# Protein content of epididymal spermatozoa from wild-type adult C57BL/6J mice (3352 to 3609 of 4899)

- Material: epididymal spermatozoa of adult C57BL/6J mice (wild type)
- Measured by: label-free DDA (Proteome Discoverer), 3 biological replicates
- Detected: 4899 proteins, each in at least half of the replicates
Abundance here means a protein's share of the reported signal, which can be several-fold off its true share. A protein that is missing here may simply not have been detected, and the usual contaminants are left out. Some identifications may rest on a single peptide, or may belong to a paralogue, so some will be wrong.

{"symbol": "Serpine2", "protein_name": "Glia-derived nexin", "abundance (ppm)": 3.6}
{"symbol": "Dlg1", "protein_name": "Disks large homolog 1", "abundance (ppm)": 3.6}
{"symbol": "Tex36", "protein_name": "Testis expressed 36", "abundance (ppm)": 3.6}
{"symbol": "Fam3a", "protein_name": "FAM3 metabolism regulating signaling molecule A", "abundance (ppm)": 3.6}
{"symbol": "Spats1", "protein_name": "Spermatogenesis-associated serine-rich protein 1", "abundance (ppm)": 3.6}
{"symbol": "Dpy19l2", "protein_name": "Probable C-mannosyltransferase DPY19L2", "abundance (ppm)": 3.5}
{"symbol": "P2rx2", "protein_name": "P2X purinoceptor 2", "abundance (ppm)": 3.5}
{"symbol": "Anpep", "protein_name": "Aminopeptidase N", "abundance (ppm)": 3.5}
{"symbol": "Ei24", "protein_name": "Etoposide induced 2.4 mRNA", "abundance (ppm)": 3.5}
{"symbol": "Apom", "protein_name": "Apolipoprotein M", "abundance (ppm)": 3.5}
{"symbol": "Cma1", "protein_name": "Chymase 1, mast cell", "abundance (ppm)": 3.5}
{"symbol": "Vasp", "protein_name": "Vasodilator-stimulated phosphoprotein", "abundance (ppm)": 3.5}
{"symbol": "Q8CDT9", "protein_name": "Uncharacterized protein C10orf120 homolog", "abundance (ppm)": 3.5}
{"symbol": "Cdc14a", "protein_name": "Dual specificity protein phosphatase CDC14A", "abundance (ppm)": 3.5}
{"symbol": "Ank3", "protein_name": "Ankyrin-3", "abundance (ppm)": 3.5}
{"symbol": "Sowahc", "protein_name": "Ankyrin repeat domain-containing protein SOWAHC", "abundance (ppm)": 3.5}
{"symbol": "Eefsec", "protein_name": "Eukaryotic elongation factor, selenocysteine-tRNA-specific", "abundance (ppm)": 3.5}
{"symbol": "Atp6v0c", "protein_name": "V-type proton ATPase 16 kDa proteolipid subunit c", "abundance (ppm)": 3.5}
{"symbol": "Crip2", "protein_name": "Cysteine-rich protein 2", "abundance (ppm)": 3.5}
{"symbol": "Tatdn1", "protein_name": "Deoxyribonuclease TATDN1", "abundance (ppm)": 3.5}
{"symbol": "Cyp2s1", "protein_name": "Cytochrome P450 2S1", "abundance (ppm)": 3.5}
{"symbol": "Camk2g", "protein_name": "Calcium/calmodulin-dependent protein kinase type II subunit gamma", "abundance (ppm)": 3.5}
{"symbol": "Exoc8", "protein_name": "Exocyst complex component 8", "abundance (ppm)": 3.5}
{"symbol": "Dgkh", "protein_name": "Diacylglycerol kinase eta", "abundance (ppm)": 3.5}
{"symbol": "Il16", "protein_name": "Pro-interleukin-16", "abundance (ppm)": 3.5}
{"symbol": "Glipr2", "protein_name": "Golgi-associated plant pathogenesis-related protein 1", "abundance (ppm)": 3.5}
{"symbol": "Sult1e1", "protein_name": "Sulfotransferase", "abundance (ppm)": 3.5}
{"symbol": "Hkdc1", "protein_name": "Hexokinase HKDC1", "abundance (ppm)": 3.5}
{"symbol": "Defb47", "protein_name": "Beta-defensin 41", "abundance (ppm)": 3.5}
{"symbol": "Fkbp9", "protein_name": "Peptidyl-prolyl cis-trans isomerase FKBP9", "abundance (ppm)": 3.5}
{"symbol": "Luc7l2", "protein_name": "Putative RNA-binding protein Luc7-like 2", "abundance (ppm)": 3.5}
{"symbol": "Prss8", "protein_name": "Prostasin", "abundance (ppm)": 3.5}
{"symbol": "Q9DAQ4", "protein_name": "Uncharacterized protein C2orf81 homolog", "abundance (ppm)": 3.5}
{"symbol": "Mapk9", "protein_name": "Mitogen-activated protein kinase 9", "abundance (ppm)": 3.5}
{"symbol": "Comtd1", "protein_name": "Catechol O-methyltransferase domain-containing protein 1", "abundance (ppm)": 3.5}
{"symbol": "Snx18", "protein_name": "Sorting nexin", "abundance (ppm)": 3.4}
{"symbol": "Pdk2", "protein_name": "[Pyruvate dehydrogenase (acetyl-transferring)] kinase isozyme 2, mitochondrial", "abundance (ppm)": 3.4}
{"symbol": "Usp48", "protein_name": "Ubiquitin carboxyl-terminal hydrolase 48", "abundance (ppm)": 3.4}
{"symbol": "Cep162", "protein_name": "Centrosomal protein of 162 kDa", "abundance (ppm)": 3.4}
{"symbol": "Nudt14", "protein_name": "Uridine diphosphate glucose pyrophosphatase NUDT14", "abundance (ppm)": 3.4}
{"symbol": "Snrpe", "protein_name": "Small nuclear ribonucleoprotein E", "abundance (ppm)": 3.4}
{"symbol": "Cirbp", "protein_name": "Cold-inducible RNA-binding protein", "abundance (ppm)": 3.4}
{"symbol": "Abcb10", "protein_name": "ATP-binding cassette sub-family B member 10, mitochondrial", "abundance (ppm)": 3.4}
{"symbol": "Ddx23", "protein_name": "RNA helicase", "abundance (ppm)": 3.4}
{"symbol": "Mboat1", "protein_name": "Membrane-bound glycerophospholipid O-acyltransferase 1", "abundance (ppm)": 3.4}
{"symbol": "Serinc3", "protein_name": "Serine incorporator 3", "abundance (ppm)": 3.4}
{"symbol": "Rfk", "protein_name": "Riboflavin kinase", "abundance (ppm)": 3.4}
{"symbol": "Paip1", "protein_name": "Polyadenylate binding protein-interacting protein 1", "abundance (ppm)": 3.4}
{"symbol": "Osbpl8", "protein_name": "Oxysterol-binding protein-related protein 8", "abundance (ppm)": 3.4}
{"symbol": "Cyp4b1", "protein_name": "Cytochrome P450 4B1", "abundance (ppm)": 3.4}
{"symbol": "Pgm5", "protein_name": "Phosphoglucomutase-like protein 5", "abundance (ppm)": 3.4}
{"symbol": "Nek10", "protein_name": "NIMA (never in mitosis gene a)- related kinase 10", "abundance (ppm)": 3.4}
{"symbol": "Eddm3b", "protein_name": "Epididymal protein 3B", "abundance (ppm)": 3.4}
{"symbol": "Rela", "protein_name": "Transcription factor p65", "abundance (ppm)": 3.4}
{"symbol": "Gpld1", "protein_name": "Phosphatidylinositol-glycan-specific phospholipase D", "abundance (ppm)": 3.4}
{"symbol": "Arpin", "protein_name": "Arpin", "abundance (ppm)": 3.4}
{"symbol": "Crkl", "protein_name": "V-crk avian sarcoma virus CT10 oncogene homolog-like", "abundance (ppm)": 3.4}
{"symbol": "Cert1", "protein_name": "Ceramide transfer protein", "abundance (ppm)": 3.4}
{"symbol": "Ggact", "protein_name": "Gamma-glutamylaminecyclotransferase", "abundance (ppm)": 3.4}
{"symbol": "Prkra", "protein_name": "Interferon-inducible double-stranded RNA-dependent protein kinase activator A", "abundance (ppm)": 3.4}
{"symbol": "Dab2", "protein_name": "Disabled homolog 2", "abundance (ppm)": 3.4}
{"symbol": "Naprt", "protein_name": "Nicotinate phosphoribosyltransferase", "abundance (ppm)": 3.3}
{"symbol": "Mga", "protein_name": "MAX gene associated", "abundance (ppm)": 3.3}
{"symbol": "Uap1", "protein_name": "UDP-N-acetylhexosamine pyrophosphorylase", "abundance (ppm)": 3.3}
{"symbol": "Sqstm1", "protein_name": "Sequestosome 1", "abundance (ppm)": 3.3}
{"symbol": "Pin4", "protein_name": "Peptidyl-prolyl cis-trans isomerase NIMA-interacting 4", "abundance (ppm)": 3.3}
{"symbol": "Ociad2", "protein_name": "OCIA domain-containing protein 2", "abundance (ppm)": 3.3}
{"symbol": "Ipo8", "protein_name": "Importin-8", "abundance (ppm)": 3.3}
{"symbol": "Pon2", "protein_name": "Serum paraoxonase/arylesterase 2", "abundance (ppm)": 3.3}
{"symbol": "Mvk", "protein_name": "Mevalonate kinase", "abundance (ppm)": 3.3}
{"symbol": "Tbc1d17", "protein_name": "TBC1 domain family member 17", "abundance (ppm)": 3.3}
{"symbol": "Snf8", "protein_name": "Vacuolar-sorting protein SNF8", "abundance (ppm)": 3.3}
{"symbol": "Mtus2", "protein_name": "Microtubule-associated tumor suppressor candidate 2 homolog", "abundance (ppm)": 3.3}
{"symbol": "Nup210", "protein_name": "Nuclear pore membrane glycoprotein 210", "abundance (ppm)": 3.3}
{"symbol": "Ssb", "protein_name": "Lupus La protein homolog", "abundance (ppm)": 3.3}
{"symbol": "Anp32e", "protein_name": "Acidic leucine-rich nuclear phosphoprotein 32 family member", "abundance (ppm)": 3.3}
{"symbol": "Ankrd13a", "protein_name": "Ankyrin repeat domain-containing protein 13A", "abundance (ppm)": 3.3}
{"symbol": "Cc2d1b", "protein_name": "Coiled-coil and C2 domain containing 1B", "abundance (ppm)": 3.3}
{"symbol": "Tbx2", "protein_name": "T-box transcription factor TBX2", "abundance (ppm)": 3.3}
{"symbol": "Abi3", "protein_name": "ABI family member 3", "abundance (ppm)": 3.3}
{"symbol": "Papss1", "protein_name": "3'-phosphoadenosine 5'-phosphosulfate synthase 1", "abundance (ppm)": 3.3}
{"symbol": "Fbxo2", "protein_name": "F-box only protein 2", "abundance (ppm)": 3.3}
{"symbol": "Manba", "protein_name": "Beta-mannosidase", "abundance (ppm)": 3.3}
{"symbol": "Gm7073", "protein_name": "Predicted gene 7073", "abundance (ppm)": 3.3}
{"symbol": "Rap2c", "protein_name": "Ras-related protein Rap-2c", "abundance (ppm)": 3.3}
{"symbol": "Tex13a", "protein_name": "Testis-expressed protein 13A", "abundance (ppm)": 3.3}
{"symbol": "Tbcel", "protein_name": "Tubulin-specific chaperone cofactor E-like protein", "abundance (ppm)": 3.3}
{"symbol": "Rraga", "protein_name": "Ras-related GTP-binding protein A", "abundance (ppm)": 3.3}
{"symbol": "Spaca6", "protein_name": "Sperm acrosome membrane-associated protein 6", "abundance (ppm)": 3.2}
{"symbol": "Phyhip", "protein_name": "Phytanoyl-CoA hydroxylase-interacting protein", "abundance (ppm)": 3.2}
{"symbol": "Hmga1", "protein_name": "High mobility group protein HMG-I/HMG-Y", "abundance (ppm)": 3.2}
{"symbol": "Ighg3", "protein_name": "Immunoglobulin heavy constant gamma 3", "abundance (ppm)": 3.2}
{"symbol": "Pcyt2", "protein_name": "Ethanolamine-phosphate cytidylyltransferase", "abundance (ppm)": 3.2}
{"symbol": "Camlg", "protein_name": "Guided entry of tail-anchored proteins factor CAMLG", "abundance (ppm)": 3.2}
{"symbol": "Ggps1", "protein_name": "Geranylgeranyl pyrophosphate synthase", "abundance (ppm)": 3.2}
{"symbol": "Baiap2l1", "protein_name": "BAR/IMD domain-containing adapter protein 2-like 1", "abundance (ppm)": 3.2}
{"symbol": "Ttc1", "protein_name": "Tetratricopeptide repeat protein 1", "abundance (ppm)": 3.2}
{"symbol": "Nfia", "protein_name": "Nuclear factor 1", "abundance (ppm)": 3.2}
{"symbol": "Pcnp", "protein_name": "PEST proteolytic signal-containing nuclear protein", "abundance (ppm)": 3.2}
{"symbol": "C1qb", "protein_name": "Complement C1q subcomponent subunit B", "abundance (ppm)": 3.2}
{"symbol": "Ubtf", "protein_name": "Upstream binding transcription factor, RNA polymerase I", "abundance (ppm)": 3.2}
{"symbol": "Cxadr", "protein_name": "Coxsackievirus and adenovirus receptor homolog", "abundance (ppm)": 3.2}
{"symbol": "Sf3a1", "protein_name": "Splicing factor 3A subunit 1", "abundance (ppm)": 3.2}
{"symbol": "Gpcpd1", "protein_name": "Glycerophosphocholine phosphodiesterase GPCPD1", "abundance (ppm)": 3.2}
{"symbol": "Dcn", "protein_name": "Decorin", "abundance (ppm)": 3.2}
{"symbol": "Slco6d1", "protein_name": "Solute carrier organic anion transporter family, member 6d1", "abundance (ppm)": 3.2}
{"symbol": "Eif2b5", "protein_name": "Translation initiation factor eIF2B subunit epsilon", "abundance (ppm)": 3.2}
{"symbol": "Aftph", "protein_name": "Aftiphilin", "abundance (ppm)": 3.2}
{"symbol": "C8g", "protein_name": "Complement component 8, gamma polypeptide", "abundance (ppm)": 3.2}
{"symbol": "Rabepk", "protein_name": "Rab9 effector protein with kelch motifs", "abundance (ppm)": 3.2}
{"symbol": "Usp24", "protein_name": "ubiquitinyl hydrolase 1", "abundance (ppm)": 3.1}
{"symbol": "Tmem256", "protein_name": "Transmembrane protein 256", "abundance (ppm)": 3.1}
{"symbol": "Epn1", "protein_name": "Epsin-1", "abundance (ppm)": 3.1}
{"symbol": "Sorbs3", "protein_name": "Vinexin", "abundance (ppm)": 3.1}
{"symbol": "Nup133", "protein_name": "Nuclear pore complex protein Nup133", "abundance (ppm)": 3.1}
{"symbol": "Azgp1", "protein_name": "Zinc-alpha-2-glycoprotein", "abundance (ppm)": 3.1}
{"symbol": "Speer4c2", "protein_name": "RIKEN cDNA 4930572O03 gene", "abundance (ppm)": 3.1}
{"symbol": "Atp8b5", "protein_name": "Phospholipid-transporting ATPase FetA", "abundance (ppm)": 3.1}
{"symbol": "Mtpn", "protein_name": "Myotrophin", "abundance (ppm)": 3.1}
{"symbol": "Igkc", "protein_name": "Immunoglobulin kappa constant", "abundance (ppm)": 3.1}
{"symbol": "Ogfod3", "protein_name": "2-oxoglutarate and iron-dependent oxygenase domain-containing protein 3", "abundance (ppm)": 3.1}
{"symbol": "Slc37a4", "protein_name": "Solute carrier family 37 (glucose-6-phosphate transporter), member 4", "abundance (ppm)": 3.1}
{"symbol": "Slc7a6", "protein_name": "Y+L amino acid transporter 2", "abundance (ppm)": 3.1}
{"symbol": "Hic2", "protein_name": "Hypermethylated in cancer 2 protein", "abundance (ppm)": 3.1}
{"symbol": "Plcb4", "protein_name": "1-phosphatidylinositol 4,5-bisphosphate phosphodiesterase", "abundance (ppm)": 3.1}
{"symbol": "Nfasc", "protein_name": "Neurofascin", "abundance (ppm)": 3.1}
{"symbol": "Lgmn", "protein_name": "Legumain", "abundance (ppm)": 3.1}
{"symbol": "Top2b", "protein_name": "DNA topoisomerase 2-beta", "abundance (ppm)": 3.1}
{"symbol": "Tbc1d21", "protein_name": "TBC1 domain family member 21", "abundance (ppm)": 3.1}
{"symbol": "Strn4", "protein_name": "Striatin-4", "abundance (ppm)": 3}
{"symbol": "Grn", "protein_name": "Progranulin", "abundance (ppm)": 3}
{"symbol": "Nadk", "protein_name": "NAD(+) kinase", "abundance (ppm)": 3}
{"symbol": "Ighg2c", "protein_name": "Immunoglobulin heavy constant gamma 2C", "abundance (ppm)": 3}
{"symbol": "Fads6", "protein_name": "Fatty acid desaturase 6", "abundance (ppm)": 3}
{"symbol": "Ctsz", "protein_name": "Cathepsin Z", "abundance (ppm)": 3}
{"symbol": "Lpin1", "protein_name": "Phosphatidate phosphatase LPIN1", "abundance (ppm)": 3}
{"symbol": "Rab9a", "protein_name": "Ras-related protein Rab-9A", "abundance (ppm)": 3}
{"symbol": "Chpt1", "protein_name": "Cholinephosphotransferase 1", "abundance (ppm)": 3}
{"symbol": "Ano6", "protein_name": "Anoctamin-6", "abundance (ppm)": 3}
{"symbol": "Scarb2", "protein_name": "Lysosome membrane protein 2", "abundance (ppm)": 3}
{"symbol": "Fgfbp3", "protein_name": "Fibroblast growth factor binding protein 3", "abundance (ppm)": 3}
{"symbol": "Lamb2", "protein_name": "Laminin subunit beta-2", "abundance (ppm)": 3}
{"symbol": "Slc7a5", "protein_name": "Large neutral amino acids transporter small subunit 1", "abundance (ppm)": 3}
{"symbol": "Nudt18", "protein_name": "8-oxo-dGDP phosphatase NUDT18", "abundance (ppm)": 3}
{"symbol": "Herc2", "protein_name": "E3 ubiquitin-protein ligase HERC2", "abundance (ppm)": 3}
{"symbol": "C7", "protein_name": "Complement component C7", "abundance (ppm)": 3}
{"symbol": "Tm9sf1", "protein_name": "Transmembrane 9 superfamily member", "abundance (ppm)": 3}
{"symbol": "Mrc1", "protein_name": "Macrophage mannose receptor 1", "abundance (ppm)": 3}
{"symbol": "Cds2", "protein_name": "Phosphatidate cytidylyltransferase 2", "abundance (ppm)": 3}
{"symbol": "Thnsl2", "protein_name": "Threonine synthase-like 2", "abundance (ppm)": 3}
{"symbol": "Ube2d3", "protein_name": "Ubiquitin-conjugating enzyme E2 D3", "abundance (ppm)": 3}
{"symbol": "Smim13", "protein_name": "Small integral membrane protein 13", "abundance (ppm)": 3}
{"symbol": "AA467197", "protein_name": "Expressed sequence AA467197", "abundance (ppm)": 3}
{"symbol": "Tor4a", "protein_name": "Torsin-4A", "abundance (ppm)": 3}
{"symbol": "Gnl1", "protein_name": "Guanine nucleotide-binding protein-like 1", "abundance (ppm)": 3}
{"symbol": "Cetn4", "protein_name": "Centrin-4", "abundance (ppm)": 3}
{"symbol": "Dynlt5", "protein_name": "Dynein light chain Tctex-type 5", "abundance (ppm)": 3}
{"symbol": "Serpinb9", "protein_name": "Leukocyte elastase inhibitor", "abundance (ppm)": 3}
{"symbol": "Ilf3", "protein_name": "Interleukin enhancer binding factor 3", "abundance (ppm)": 2.9}
{"symbol": "Srp54c", "protein_name": "Signal recognition particle 54 kDa protein", "abundance (ppm)": 2.9}
{"symbol": "Tax1bp1", "protein_name": "Tax1-binding protein 1 homolog", "abundance (ppm)": 2.9}
{"symbol": "Ppip5k2", "protein_name": "Inositol hexakisphosphate and diphosphoinositol-pentakisphosphate kinase 2", "abundance (ppm)": 2.9}
{"symbol": "Surf6", "protein_name": "Surfeit locus protein 6", "abundance (ppm)": 2.9}
{"symbol": "Gnpnat1", "protein_name": "Glucosamine 6-phosphate N-acetyltransferase", "abundance (ppm)": 2.9}
{"symbol": "Caprin1", "protein_name": "Caprin-1", "abundance (ppm)": 2.9}
{"symbol": "Cog5", "protein_name": "Conserved oligomeric Golgi complex subunit 5", "abundance (ppm)": 2.9}
{"symbol": "Matr3", "protein_name": "Matrin-3", "abundance (ppm)": 2.9}
{"symbol": "Mycbpap", "protein_name": "MYCBP associated protein", "abundance (ppm)": 2.9}
{"symbol": "Glyr1", "protein_name": "Cytokine-like nuclear factor N-PAC", "abundance (ppm)": 2.9}
{"symbol": "Itm2c", "protein_name": "Integral membrane protein 2C", "abundance (ppm)": 2.9}
{"symbol": "Agk", "protein_name": "Acylglycerol kinase, mitochondrial", "abundance (ppm)": 2.9}
{"symbol": "Igbp1", "protein_name": "Immunoglobulin-binding protein 1", "abundance (ppm)": 2.9}
{"symbol": "Arhgef1", "protein_name": "Rho guanine nucleotide exchange factor 1", "abundance (ppm)": 2.9}
{"symbol": "Naa50", "protein_name": "N-alpha-acetyltransferase 50", "abundance (ppm)": 2.9}
{"symbol": "Dpep2", "protein_name": "Dipeptidase 2", "abundance (ppm)": 2.9}
{"symbol": "Bnc1", "protein_name": "Zinc finger protein basonuclin-1", "abundance (ppm)": 2.9}
{"symbol": "Gsto1", "protein_name": "Glutathione S-transferase omega-1", "abundance (ppm)": 2.9}
{"symbol": "RtcA", "protein_name": "RNA 3'-terminal phosphate cyclase", "abundance (ppm)": 2.9}
{"symbol": "Eps15l1", "protein_name": "Epidermal growth factor receptor substrate 15-like 1", "abundance (ppm)": 2.9}
{"symbol": "Pdcd4", "protein_name": "Programmed cell death protein 4", "abundance (ppm)": 2.9}
{"symbol": "Pfn5", "protein_name": "Profilin", "abundance (ppm)": 2.9}
{"symbol": "Ube2a", "protein_name": "Ubiquitin-conjugating enzyme E2A", "abundance (ppm)": 2.9}
{"symbol": "Lrcol1", "protein_name": "Leucine-rich colipase-like protein 1", "abundance (ppm)": 2.9}
{"symbol": "Gm3002", "protein_name": "Predicted gene 3002", "abundance (ppm)": 2.9}
{"symbol": "Mpv17", "protein_name": "Mitochondrial inner membrane protein Mpv17", "abundance (ppm)": 2.9}
{"symbol": "Rspry1", "protein_name": "RING finger and SPRY domain-containing protein 1", "abundance (ppm)": 2.8}
{"symbol": "Lrrc40", "protein_name": "Leucine rich repeat containing 40", "abundance (ppm)": 2.8}
{"symbol": "Acsl3", "protein_name": "long-chain-fatty-acid--CoA ligase", "abundance (ppm)": 2.8}
{"symbol": "Alox5ap", "protein_name": "Arachidonate 5-lipoxygenase-activating protein", "abundance (ppm)": 2.8}
{"symbol": "Phyh", "protein_name": "Phytanoyl-CoA dioxygenase, peroxisomal", "abundance (ppm)": 2.8}
{"symbol": "Hcls1", "protein_name": "Hematopoietic lineage cell-specific protein", "abundance (ppm)": 2.8}
{"symbol": "Lhpp", "protein_name": "Phospholysine phosphohistidine inorganic pyrophosphate phosphatase", "abundance (ppm)": 2.8}
{"symbol": "Riiad1", "protein_name": "RIIa domain-containing protein 1", "abundance (ppm)": 2.8}
{"symbol": "Rbm39", "protein_name": "RNA binding motif protein 39", "abundance (ppm)": 2.8}
{"symbol": "Elp3", "protein_name": "Elongator complex protein 3", "abundance (ppm)": 2.8}
{"symbol": "Mtrex", "protein_name": "Exosome RNA helicase MTR4", "abundance (ppm)": 2.8}
{"symbol": "Q9CPS8", "protein_name": "Small membrane A-kinase anchor protein", "abundance (ppm)": 2.8}
{"symbol": "Pcnx4", "protein_name": "Pecanex-like protein", "abundance (ppm)": 2.8}
{"symbol": "Pabpn1", "protein_name": "Poly(A) binding protein, nuclear 1", "abundance (ppm)": 2.8}
{"symbol": "Yars2", "protein_name": "Tyrosine--tRNA ligase, mitochondrial", "abundance (ppm)": 2.8}
{"symbol": "Atg3", "protein_name": "Ubiquitin-like-conjugating enzyme ATG3", "abundance (ppm)": 2.8}
{"symbol": "Cnpy4", "protein_name": "Protein canopy homolog 4", "abundance (ppm)": 2.8}
{"symbol": "Ppp3ca", "protein_name": "Protein phosphatase 3 catalytic subunit alpha", "abundance (ppm)": 2.8}
{"symbol": "Slc27a1", "protein_name": "Long-chain fatty acid transport protein 1", "abundance (ppm)": 2.8}
{"symbol": "Vti1a", "protein_name": "Vesicle transport through interaction with t-SNAREs homolog 1A", "abundance (ppm)": 2.8}
{"symbol": "Dlec1", "protein_name": "Deleted in lung and esophageal cancer 1", "abundance (ppm)": 2.8}
{"symbol": "Bgn", "protein_name": "Biglycan", "abundance (ppm)": 2.8}
{"symbol": "Brcc3dc", "protein_name": "Lys-63-specific deubiquitinase BRCC36-like", "abundance (ppm)": 2.8}
{"symbol": "Pdcl3", "protein_name": "Phosducin-like protein 3", "abundance (ppm)": 2.8}
{"symbol": "Thtpa", "protein_name": "Thiamine-triphosphatase", "abundance (ppm)": 2.8}
{"symbol": "Tbcc", "protein_name": "Tubulin-specific chaperone C", "abundance (ppm)": 2.8}
{"symbol": "Chd4", "protein_name": "DNA helicase", "abundance (ppm)": 2.8}
{"symbol": "Atg5", "protein_name": "Autophagy protein 5", "abundance (ppm)": 2.8}
{"symbol": "Abcb5", "protein_name": "ATP-binding cassette sub-family B member 5", "abundance (ppm)": 2.7}
{"symbol": "Mboat7", "protein_name": "Membrane-bound acylglycerophosphatidylinositol O-acyltransferase MBOAT7", "abundance (ppm)": 2.7}
{"symbol": "Ebpl", "protein_name": "Emopamil-binding protein-like", "abundance (ppm)": 2.7}
{"symbol": "Naa10", "protein_name": "N-alpha-acetyltransferase 10", "abundance (ppm)": 2.7}
{"symbol": "Folh1", "protein_name": "Glutamate carboxypeptidase 2", "abundance (ppm)": 2.7}
{"symbol": "Hsdl1", "protein_name": "Inactive hydroxysteroid dehydrogenase-like protein 1", "abundance (ppm)": 2.7}
{"symbol": "Apex1", "protein_name": "DNA repair nuclease/redox regulator APEX1", "abundance (ppm)": 2.7}
{"symbol": "Spata6", "protein_name": "Spermatogenesis-associated protein 6", "abundance (ppm)": 2.7}
{"symbol": "Fam177a1", "protein_name": "Protein FAM177A1", "abundance (ppm)": 2.7}
{"symbol": "Phkb", "protein_name": "Phosphorylase b kinase regulatory subunit", "abundance (ppm)": 2.7}
{"symbol": "Stat1", "protein_name": "Signal transducer and activator of transcription", "abundance (ppm)": 2.7}
{"symbol": "Ssrp1", "protein_name": "FACT complex subunit SSRP1", "abundance (ppm)": 2.7}
{"symbol": "Exoc3", "protein_name": "Exocyst complex component 3", "abundance (ppm)": 2.7}
{"symbol": "Dmtn", "protein_name": "Dematin", "abundance (ppm)": 2.7}
{"symbol": "Trappc12", "protein_name": "Trafficking protein particle complex subunit 12", "abundance (ppm)": 2.7}
{"symbol": "Dtd1", "protein_name": "D-aminoacyl-tRNA deacylase 1", "abundance (ppm)": 2.7}
{"symbol": "Apoc3", "protein_name": "Apolipoprotein C-III", "abundance (ppm)": 2.7}
{"symbol": "Defb35", "protein_name": "Beta-defensin 35", "abundance (ppm)": 2.7}
{"symbol": "Jag2", "protein_name": "Protein jagged-2", "abundance (ppm)": 2.7}
{"symbol": "Golm1", "protein_name": "Golgi membrane protein 1", "abundance (ppm)": 2.7}
{"symbol": "Iqch", "protein_name": "IQ domain-containing protein H", "abundance (ppm)": 2.7}
{"symbol": "Mbnl1", "protein_name": "Muscleblind like splicing regulator 1", "abundance (ppm)": 2.7}
{"symbol": "Mllt11", "protein_name": "Protein AF1q", "abundance (ppm)": 2.7}
{"symbol": "Mrps26", "protein_name": "Small ribosomal subunit protein mS26", "abundance (ppm)": 2.6}
{"symbol": "Ccdc179", "protein_name": "Coiled-coil domain-containing protein 179", "abundance (ppm)": 2.6}
{"symbol": "Aplp2", "protein_name": "Amyloid beta precursor-like protein 2", "abundance (ppm)": 2.6}
{"symbol": "Osbpl9", "protein_name": "Oxysterol-binding protein", "abundance (ppm)": 2.6}
{"symbol": "Cldn3", "protein_name": "Claudin-3", "abundance (ppm)": 2.6}
{"symbol": "Mcts2", "protein_name": "Malignant T-cell-amplified sequence 2", "abundance (ppm)": 2.6}
{"symbol": "Aox2", "protein_name": "Aldehyde oxidase 2", "abundance (ppm)": 2.6}
{"symbol": "Fbln5", "protein_name": "Fibulin 5", "abundance (ppm)": 2.6}
{"symbol": "Disp1", "protein_name": "Protein dispatched homolog 1", "abundance (ppm)": 2.6}
{"symbol": "Sdf2", "protein_name": "Stromal cell-derived factor 2", "abundance (ppm)": 2.6}
{"symbol": "Smpd2", "protein_name": "Sphingomyelin phosphodiesterase 2", "abundance (ppm)": 2.6}
{"symbol": "Selenoo", "protein_name": "Protein adenylyltransferase SelO, mitochondrial", "abundance (ppm)": 2.6}
{"symbol": "Gpm6a", "protein_name": "Neuronal membrane glycoprotein M6-a", "abundance (ppm)": 2.6}
{"symbol": "Amacr", "protein_name": "Alpha-methylacyl-CoA racemase", "abundance (ppm)": 2.6}
{"symbol": "Enpp4", "protein_name": "Bis(5'-adenosyl)-triphosphatase enpp4", "abundance (ppm)": 2.6}
{"symbol": "Optn", "protein_name": "Optineurin", "abundance (ppm)": 2.6}
{"symbol": "Hdac2", "protein_name": "Histone deacetylase", "abundance (ppm)": 2.6}
{"symbol": "C4b", "protein_name": "Complement C4-B", "abundance (ppm)": 2.6}
{"symbol": "Fmn2", "protein_name": "Formin-2", "abundance (ppm)": 2.6}
{"symbol": "Zc3h7a", "protein_name": "Zinc finger CCCH type containing 7 A", "abundance (ppm)": 2.6}
{"symbol": "Nt5e", "protein_name": "5'-nucleotidase", "abundance (ppm)": 2.6}
{"symbol": "Tapt1", "protein_name": "Transmembrane anterior posterior transformation protein 1", "abundance (ppm)": 2.6}